# PA4362 – Saccharopine dehydrogenase NADP binding domain-containing protein, Pseudomonas aeruginosa [Q9HW39]

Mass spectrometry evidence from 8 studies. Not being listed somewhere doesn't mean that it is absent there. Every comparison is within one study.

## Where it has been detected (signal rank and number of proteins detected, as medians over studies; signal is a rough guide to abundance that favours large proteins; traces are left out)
* cultured cells: #910 of 3500 (6 studies, 380 to 2200)
* cultured cells (Pseudomonas aeruginosa with Pseudomonas phage WCHPA-P1): #1600 of 3400 (1 study)
* cultured cells (Pseudomonas aeruginosa with Pseudomonas phage phiKZ): #2300 of 3300 (1 study)

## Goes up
* Pseudomonas aeruginosa clinical isolate LESB58 grown in cation-adjusted Mueller-Hinton broth; hydrogen peroxide (2 h) vs untreated 2 h control: 4.9× (n=4)

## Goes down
* Pseudomonas aeruginosa cultured in LB medium to early stationary phase; oxaborole-resistant mutant 5 vs wild type: 1.7× (n=4)
* Pseudomonas aeruginosa cultured in LB medium to early stationary phase; oxaborole-resistant mutant 7 vs wild type: 1.6× (n=4)
* Pseudomonas aeruginosa cultured in LB medium to early stationary phase; oxaborole-resistant mutant 10 vs wild type: 2.3× (n=4)
* Pseudomonas aeruginosa cultured in LB medium to early stationary phase; oxaborole-resistant mutant 11 vs wild type: 2.3× (n=4)